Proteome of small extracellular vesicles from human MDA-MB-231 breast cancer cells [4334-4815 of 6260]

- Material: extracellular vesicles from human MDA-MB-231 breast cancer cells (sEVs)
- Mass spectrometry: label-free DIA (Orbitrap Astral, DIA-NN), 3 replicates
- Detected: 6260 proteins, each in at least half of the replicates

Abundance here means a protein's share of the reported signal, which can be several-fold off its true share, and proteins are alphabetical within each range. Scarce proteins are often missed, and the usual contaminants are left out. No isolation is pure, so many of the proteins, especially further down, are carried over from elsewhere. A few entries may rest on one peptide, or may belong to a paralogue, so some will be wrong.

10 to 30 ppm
AARS2: usual location: mitochondrion; ABTB2; ACBD6: usual location: cytoplasm and nucleus; AGAP1: usual location: cytoplasm; AGPAT5: usual location: endoplasmic reticulum and nucleus; ALDH3A2: usual location: microsome membrane and endoplasmic reticulum; ALPL: usual location: cell membrane and extracellular vesicle membrane; ALYREF: usual location: nucleus and cytoplasm; ANK1: usual location: cytoplasm and cytoskeleton; ANKH: usual location: cell membrane; ANKRD13A: usual location: cell membrane and late endosome; ANKRD13D: usual location: cell membrane and late endosome.
AP1AR: usual location: Golgi and late endosome; AP4B1: usual location: Golgi; APH1B: usual location: membrane; APLF: usual location: nucleus and chromosome; ARHGAP23; ASCC1: usual location: nucleus; ATE1: usual location: nucleus and cytoplasm; ATP9A: usual location: early endosome membrane and recycling endosome membrane; AVL9: usual location: recycling endosome and membrane; B4GALT4: usual location: Golgi and secreted; B9D1: usual location: cytoplasm and cytoskeleton; BGN: usual location: secreted and extracellular space.
BIRC2: usual location: cytoplasm and nucleus; BNIP1: usual location: endoplasmic reticulum and mitochondrion; C1orf159: usual location: membrane; CA3: usual location: cytoplasm; CDH11: usual location: cell membrane; CENPF: usual location: cytoplasm and perinuclear region; CENPM: usual location: nucleus and cytoplasm; CEP170: usual location: cytoplasm and cytoskeleton; CEP44: usual location: cytoplasm and cytoskeleton; CERT1: usual location: cytoplasm and Golgi; CHD2: usual location: nucleus; CHTF18: usual location: nucleus.
CIAPIN1: usual location: cytoplasm and nucleus; CLCN4: usual location: early endosome membrane and late endosome membrane; CLIC6: usual location: cytoplasm and cell membrane; CLPB: usual location: mitochondrion; COL2A1: usual location: secreted and extracellular space; COMMD10: usual location: cytoplasm and nucleus; COMMD3: usual location: cytoplasm and nucleus; COMMD5: usual location: cytoplasm and nucleus; COQ6: usual location: mitochondrion and Golgi; CORO2B: usual location: cytoplasm and cytoskeleton; COX5A: usual location: mitochondrion; CPOX: usual location: mitochondrion.
CPT1A: usual location: mitochondrion; CPT2: usual location: mitochondrion; CREB1: usual location: nucleus; CRYBG1; CRYZL1: usual location: early endosome; CWF19L1; DAPK3: usual location: nucleus and pml body; DCAF11; DEF6: usual location: cytoplasm and cell membrane; DHX33: usual location: nucleus and nucleolus; DICER1: usual location: cytoplasm and perinuclear region; DNASE2: usual location: lysosome.
ECI2: usual location: mitochondrion and peroxisome; EDC3: usual location: cytoplasm and p-body; EFCAB14; EIF4E2: usual location: cytoplasm and p-body; EMC2: usual location: endoplasmic reticulum; ERCC3: usual location: nucleus; F2RL1: usual location: cell membrane; FADS1: usual location: endoplasmic reticulum and mitochondrion; FADS2: usual location: endoplasmic reticulum; FAM234B: usual location: membrane and Golgi; FAM241B: usual location: membrane; FAM83G: usual location: cytoplasm and cytosol.
FBXO22: usual location: cytoplasm and nucleus; FBXO38: usual location: cytoplasm and cytosol; FBXW8: usual location: cytoplasm and perinuclear region; FIG4: usual location: endosome membrane; FKBP8: usual location: mitochondrion; FLVCR2: usual location: cell membrane and mitochondrion; FRRS1: usual location: membrane; GALM: usual location: cytoplasm; GALNT10: usual location: Golgi; GAS2L1: usual location: cytoplasm and cytoskeleton; GGCX: usual location: endoplasmic reticulum; GHDC: usual location: endoplasmic reticulum and nucleus.
GOLGA7B: usual location: cell membrane and Golgi; GPAT4: usual location: endoplasmic reticulum; GPD1L: usual location: cytoplasm; GPHN: usual location: postsynaptic cell membrane and cell membrane; GPM6A: usual location: cell membrane and cell projection; GSTT2: usual location: cytoplasm and cytosol; GTF3C4: usual location: nucleus; HEATR3; HIKESHI: usual location: cytoplasm and cytosol; ICAM2: usual location: membrane and cell projection; ICOSLG: usual location: cell membrane; IFT74: usual location: cell projection and cilium.
IHH: usual location: cell membrane and endoplasmic reticulum; IKBKE: usual location: cytoplasm and nucleus; IL7R: usual location: cell membrane and secreted; INPP5F: usual location: membrane and clathrin-coated pit; IREB2: usual location: cytoplasm; IRF2BP1: usual location: nucleus; KANK2: usual location: cytoplasm and mitochondrion; KCTD3: usual location: cell membrane; KDM3B: usual location: nucleus; KIF13A: usual location: cytoplasm and cytoskeleton; KIFAP3; KRI1.
L2HGDH: usual location: mitochondrion; LACTB: usual location: mitochondrion; LEMD3: usual location: nucleus; LPXN: usual location: cytoplasm and cell junction; LRCH4: usual location: cell membrane; LRRFIP2; LRWD1: usual location: nucleus and chromosome; LTV1: usual location: cytoplasm; LZTFL1: usual location: cytoplasm; MADD: usual location: cell membrane and cytoplasm; MAGI1: usual location: cell junction and tight junction; MARCHF8: usual location: Golgi and endoplasmic reticulum.
MED10: usual location: nucleus; MED12: usual location: nucleus; MED15: usual location: cytoplasm and nucleus; MED30: usual location: nucleus; METTL5: usual location: nucleus and presynapse; MFSD10: usual location: nucleus and cell membrane; MFSD6: usual location: membrane; MICAL3: usual location: cytoplasm and cell cortex; MKLN1: usual location: cytoplasm and cytosol; MLF1: usual location: cytoplasm and nucleus; MPDZ: usual location: cell membrane and apical cell membrane; MPI: usual location: cytoplasm.
MREG: usual location: apical cell membrane and melanosome membrane; MRPS23: usual location: mitochondrion; MSLN: usual location: cell membrane and Golgi; MTIF2: usual location: mitochondrion; MTR: usual location: cytoplasm; NAA25: usual location: cytoplasm; NADSYN1; NAT1: usual location: cytoplasm; NAXD: usual location: mitochondrion; NBAS: usual location: cytoplasm and endoplasmic reticulum; NCAPD3: usual location: nucleus; NDUFAF3: usual location: nucleus and mitochondrion.
NDUFB6: usual location: mitochondrion; NDUFS1: usual location: mitochondrion; NENF: usual location: secreted and extracellular space; NHSL3; NLRP2: usual location: cytoplasm; NOL9: usual location: nucleus and nucleolus; NOTCH3: usual location: cell membrane and nucleus; NRM: usual location: nucleus; NT5DC1; NUCKS1: usual location: nucleus and chromosome; PAXBP1: usual location: nucleus; PAXX: usual location: nucleus and chromosome.
PCDHB11: usual location: cell membrane; PDCD11: usual location: nucleus and nucleolus; PGP; PGPEP1: usual location: cytoplasm; PHAX: usual location: nucleus and nucleoplasm; PIKFYVE: usual location: endosome membrane and early endosome membrane; POGLUT3: usual location: endoplasmic reticulum; POMGNT1: usual location: Golgi; PPM1A: usual location: nucleus and cytoplasm; PPP1R16A: usual location: cell membrane; PPP1R21: usual location: early endosome; PPP1R9B: usual location: cytoplasm and cytoskeleton.
PPP2R2D: usual location: cytoplasm; PPP6R2: usual location: cytoplasm; PRIM2; PRKD2: usual location: cytoplasm and cell membrane; PRKRA: usual location: cytoplasm and perinuclear region; PRTFDC1; PSMG3; PTPN6: usual location: cytoplasm and nucleus; PTPN9: usual location: cytoplasm; PTRHD1; RARS2: usual location: mitochondrion; RIOK1: usual location: cytoplasm and cytosol.
RND3: usual location: Golgi; RPS24: usual location: cytoplasm and nucleus; RRM2B: usual location: cytoplasm and nucleus; RRP15; RTKN; RWDD1; SBF2: usual location: cytoplasm and perinuclear region; SDC3: usual location: cell membrane; SEC16B: usual location: endoplasmic reticulum and Golgi; SIRPA: usual location: membrane; SLC18B1: usual location: cytoplasmic vesicle and secretory vesicle membrane; SLC25A19: usual location: mitochondrion.
SLC35F5: usual location: membrane; SLC4A1: usual location: cell membrane and basolateral cell membrane; SMG6: usual location: nucleus and nucleolus; SMTN: usual location: cytoplasm and cytoskeleton; SNRPC: usual location: nucleus; SNX4: usual location: early endosome membrane; SQOR: usual location: mitochondrion; SRP14: usual location: cytoplasm; ST6GALNAC4: usual location: Golgi; STAG2: usual location: nucleus and chromosome; STEAP2: usual location: endosome membrane and cell membrane; STK3: usual location: cytoplasm and nucleus.
SYNGR1: usual location: cytoplasmic vesicle and secretory vesicle; SYNJ1: usual location: cytoplasm and perinuclear region; TAF15: usual location: nucleus and cytoplasm; TFB2M: usual location: mitochondrion; TGFB1: usual location: secreted and extracellular space; THNSL1; TIMP2: usual location: secreted; TK2: usual location: mitochondrion; TMC7: usual location: membrane; TMED3: usual location: endoplasmic reticulum and Golgi; TMED8; TMEM127: usual location: cell membrane and cytoplasm.
TMEM168: usual location: nucleus; TMEM256: usual location: membrane; TMOD3: usual location: cytoplasm and cytoskeleton; TNIK: usual location: nucleus and cytoplasm; TNK2: usual location: cell membrane and nucleus; TNXB: usual location: secreted and extracellular space; TRAPPC10: usual location: Golgi; TRAPPC2L: usual location: cytoplasm and perinuclear region; TRIM5: usual location: cytoplasm and nucleus; TRMT10C: usual location: mitochondrion; TTC39C; TUSC3: usual location: endoplasmic reticulum.
TYSND1: usual location: peroxisome; UBE2V2; UBE3B: usual location: postsynaptic density; UBTF: usual location: nucleus and nucleolus; UBXN6: usual location: cytoplasm and cytosol; UFSP2: usual location: endoplasmic reticulum and cytoplasm; UHRF1: usual location: nucleus; USP11: usual location: nucleus and cytoplasm; USP28: usual location: nucleus and nucleoplasm; USP4: usual location: cytoplasm and nucleus; VMA21: usual location: endoplasmic reticulum and cytoplasmic vesicle; VPS8: usual location: early endosome.
WDR19: usual location: cell projection and cilium; WDR41: usual location: cytoplasm; WDR74: usual location: nucleus and nucleolus; XXYLT1: usual location: endoplasmic reticulum; YTHDF1: usual location: cytoplasm and p-body; ZFYVE26: usual location: cytoplasm and cytoskeleton; ZNF185: usual location: cytoplasm and cytoskeleton.

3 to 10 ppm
AASS: usual location: mitochondrion; ACAD8: usual location: mitochondrion; AGFG1: usual location: nucleus and cytoplasmic vesicle; AK3: usual location: mitochondrion; AKAP11: usual location: cytoplasm and cytoskeleton; AKT2: usual location: cytoplasm and nucleus; ANAPC10; ANKRD52; AP1S2: usual location: Golgi and cytoplasmic vesicle membrane; ARFGAP1: usual location: cytoplasm and Golgi; ARHGAP32: usual location: postsynaptic density and cell projection; ARL4C: usual location: cell projection and filopodium; ASAP2: usual location: cytoplasm and Golgi; ASAP3: usual location: cytoplasm; ATL2: usual location: endoplasmic reticulum; BABAM1: usual location: cytoplasm and nucleus; BAK1: usual location: mitochondrion; BCAP29: usual location: endoplasmic reticulum; BCL2L1: usual location: mitochondrion and cytoplasmic vesicle; BLOC1S1: usual location: mitochondrion and cytoplasm; BRD4: usual location: nucleus and chromosome; CALHM2: usual location: cell membrane; CBLB: usual location: cytoplasm; CCDC47: usual location: endoplasmic reticulum and rough endoplasmic reticulum membrane; CDK19: usual location: cytoplasm and perinuclear region.
CDK4: usual location: cytoplasm and nucleus; CDKAL1: usual location: endoplasmic reticulum; CHAF1B: usual location: nucleus and cytoplasm; CHRNB1: usual location: postsynaptic cell membrane and cell membrane; CIAO2A: usual location: cytoplasm; CLEC11A: usual location: cytoplasm and secreted; CLPTM1: usual location: membrane; CNOT2: usual location: cytoplasm and nucleus; COMMD7: usual location: cytoplasmic vesicle; CPE: usual location: cytoplasmic vesicle and secretory vesicle; CYP2U1: usual location: endoplasmic reticulum and microsome membrane; DAB2: usual location: cytoplasm and cytoplasmic vesicle; DAP3: usual location: mitochondrion; DDA1; DDX28: usual location: nucleus and mitochondrion; DDX50: usual location: nucleus and nucleolus; DENND11; DENND4C: usual location: cytoplasmic vesicle membrane and cell membrane; DLGAP5: usual location: nucleus and cytoplasm; DNAJC10: usual location: endoplasmic reticulum; DTNBP1: usual location: cytoplasm and cytoplasmic vesicle membrane; DYRK1A: usual location: nucleus; ECHS1: usual location: mitochondrion; EEPD1; EGLN1: usual location: cytoplasm and nucleus.
EIF2D: usual location: cytoplasm; EIF4G3; EMC8: usual location: endoplasmic reticulum; ERG28: usual location: endoplasmic reticulum; ERGIC2: usual location: endoplasmic reticulum and Golgi; EXTL3: usual location: endoplasmic reticulum and Golgi; FASTKD2: usual location: mitochondrion; FASTKD5: usual location: mitochondrion; FCHSD1: usual location: cytoplasm and perikaryon; FDFT1: usual location: endoplasmic reticulum; FIP1L1: usual location: nucleus; FITM2: usual location: endoplasmic reticulum; FKBP11: usual location: membrane; FTO: usual location: nucleus and cytoplasm; GAK: usual location: cytoplasm and perinuclear region; GALNT3: usual location: Golgi; GALNT4: usual location: Golgi; GALNT5: usual location: Golgi; GCNT1: usual location: Golgi; GCNT2: usual location: Golgi; GDPD5: usual location: endomembrane system and cytoplasm; GGA3: usual location: Golgi and endosome membrane; GJB2: usual location: cell membrane and cell junction; GLS: usual location: mitochondrion and cytoplasm; GPKOW: usual location: nucleus.
GPSM2: usual location: cytoplasm and cell cortex; GPX8: usual location: membrane; GSTM2: usual location: cytoplasm; GTF2H1: usual location: nucleus; GTF3C1: usual location: nucleus; HDAC3: usual location: nucleus and chromosome; HEATR5A; HINT2: usual location: mitochondrion; HLA-E: usual location: cell membrane and Golgi; HLA-H: usual location: cell membrane; HLCS: usual location: cytoplasm and mitochondrion; HS1BP3; IBA57: usual location: mitochondrion; INTS8: usual location: nucleus and chromosome; IP6K1: usual location: cytoplasm and nucleus; ITGB2: usual location: cell membrane and membrane raft; KBTBD4; KIF21A: usual location: cytoplasm and cytoskeleton; KLC4: usual location: cytoplasm and cytoskeleton; KLHDC2: usual location: nucleus; KLHDC4; LAMA4: usual location: secreted and extracellular space; LARP6: usual location: cytoplasm and nucleus; LATS2: usual location: cytoplasm and cytoskeleton; LCN2: usual location: secreted and cytoplasmic granule lumen.
LEPROTL1: usual location: membrane; LIMD1: usual location: cytoplasm and nucleus; LMBRD2: usual location: cell membrane; LMF2: usual location: endoplasmic reticulum; LRIG2: usual location: cell membrane and cytoplasm; LRPAP1: usual location: rough endoplasmic reticulum lumen and endoplasmic reticulum; MACROD1: usual location: nucleus; MAK16: usual location: nucleus and nucleolus; MAP3K11: usual location: cytoplasm and cytoskeleton; MARK1: usual location: cell membrane and cytoplasm; MASP2: usual location: secreted; MBNL2: usual location: nucleus and cytoplasm; MEA1; MED4: usual location: nucleus; MED8: usual location: nucleus; MESD: usual location: endoplasmic reticulum; METAP1: usual location: cytoplasm; METTL13: usual location: cytoplasm and nucleus; METTL14: usual location: nucleus; METTL9: usual location: endoplasmic reticulum and mitochondrion; MGAT5: usual location: Golgi and secreted; MIGA1: usual location: mitochondrion; MIOS: usual location: lysosome; MKRN2: usual location: cytoplasm and nucleus; MMP11: usual location: secreted and extracellular space.
MORC3: usual location: nucleus and nucleoplasm; MRPL35: usual location: mitochondrion; MRPL42: usual location: mitochondrion; MRPL58: usual location: mitochondrion; MRPS22: usual location: mitochondrion; MRPS28: usual location: mitochondrion; MTX2: usual location: mitochondrion; MUC4: usual location: cell membrane and secreted; MYL9: usual location: cytoplasm and cytoskeleton; NAPRT: usual location: cytoplasm and cytosol; NCAPH2: usual location: nucleus and chromosome; NDUFAF2: usual location: mitochondrion; NELFA: usual location: nucleus; NFATC2: usual location: cytoplasm and nucleus; NFKBIB: usual location: cytoplasm and nucleus; NFS1: usual location: mitochondrion and cytoplasm; NHS: usual location: apical cell membrane and cell projection; NOL3: usual location: nucleus and nucleolus; NOP9; NQO1: usual location: cytoplasm and cytosol; NUS1: usual location: endoplasmic reticulum; P3H2: usual location: endoplasmic reticulum and sarcoplasmic reticulum; PDK1: usual location: mitochondrion; PDZD11: usual location: secreted and cytoplasm; PFKFB4.
PGS1: usual location: mitochondrion; PIGT: usual location: endoplasmic reticulum; PIK3R1; PLCXD1: usual location: cytoplasm; PNN: usual location: nucleus and cell junction; POLR1E: usual location: nucleus and nucleolus; PRKAB1; PRKD3: usual location: cytoplasm and membrane; PRR11: usual location: cytoplasm and nucleus; PRRC2C: usual location: cytoplasm and stress granule; PYCR3: usual location: cytoplasm; RABEPK: usual location: cytoplasm and endosome membrane; RANBP10: usual location: cytoplasm and cytosol; RANBP3: usual location: cytoplasm and nucleus; RBM15: usual location: nucleus and nucleoplasm; RBM8A: usual location: nucleus and cytoplasm; RCN3: usual location: endoplasmic reticulum; RDH13: usual location: mitochondrion; RIF1: usual location: nucleus and chromosome; RNF170: usual location: endoplasmic reticulum; RPP25: usual location: nucleus and nucleolus; RPP25L: usual location: nucleus; RRP1: usual location: nucleus and nucleolus; RUSC1: usual location: cytoplasm and nucleus; S1PR2: usual location: cell membrane.
SENP3: usual location: nucleus and nucleolus; SGSH: usual location: lysosome; SH3BGRL: usual location: cytoplasm and cytosol; SH3PXD2B: usual location: cytoplasm and cell projection; SHISA2: usual location: endoplasmic reticulum; SHTN1: usual location: perikaryon and cell projection; SIPA1L1: usual location: cytoplasm and cytoskeleton; SLAIN2: usual location: cytoplasm and cytoskeleton; SLC33A1: usual location: endoplasmic reticulum; SLC43A2: usual location: cell membrane and basolateral cell membrane; SLC9A7: usual location: Golgi and recycling endosome membrane; SLCO3A1: usual location: basolateral cell membrane and apical cell membrane; SLFN5; SMG5: usual location: cytoplasm and nucleus; SSR3: usual location: endoplasmic reticulum; ST3GAL6: usual location: Golgi; STEAP1: usual location: endosome membrane and cell membrane; STK11IP: usual location: cytoplasm; SUN1: usual location: nucleus; SUPV3L1: usual location: nucleus and mitochondrion; SVEP1: usual location: secreted and nucleus; SYT1: usual location: cytoplasmic vesicle and secretory vesicle membrane; TAOK2: usual location: cytoplasmic vesicle membrane and cytoplasm; TAPBP: usual location: endoplasmic reticulum; TBC1D22B.
TBC1D2B: usual location: early endosome; TCEA1: usual location: nucleus; TEX10: usual location: nucleus and nucleoplasm; TEX30; TMEM132A: usual location: Golgi and endoplasmic reticulum; TMEM219: usual location: cell membrane; TMX2: usual location: endoplasmic reticulum and mitochondrion; TONSL: usual location: nucleus and chromosome; TOP3A: usual location: mitochondrion; TOR2A: usual location: endoplasmic reticulum; TPM1: usual location: cytoplasm and cytoskeleton; TPX2: usual location: nucleus and cytoplasm; TRAF6: usual location: cytoplasm and cell cortex; TRAF7: usual location: cytoplasmic vesicle and cytoplasm; TRAM2: usual location: membrane; TRIM4: usual location: cytoplasm; TRIR; TRPM7: usual location: cell membrane and cytoplasmic vesicle membrane; TSPAN1: usual location: cell membrane and lysosome; TSPAN2: usual location: membrane; TTC4: usual location: nucleus and nucleoplasm; UBAP2L: usual location: nucleus and chromosome; UBE2D1: usual location: cytoplasm; UGGT2: usual location: endoplasmic reticulum; VMA12: usual location: cytoplasmic vesicle and copi-coated vesicle membrane.
VPS26C: usual location: endosome; VPS39: usual location: cytoplasm and lysosome; VPS9D1; WASH3P: usual location: early endosome and early endosome membrane; WDR47: usual location: cytoplasm and cytoskeleton; WTAP: usual location: nucleus and nucleoplasm; YME1L1: usual location: mitochondrion; ZDHHC1: usual location: endosome membrane and endoplasmic reticulum; ZDHHC6: usual location: endoplasmic reticulum; ZNF865: usual location: nucleus.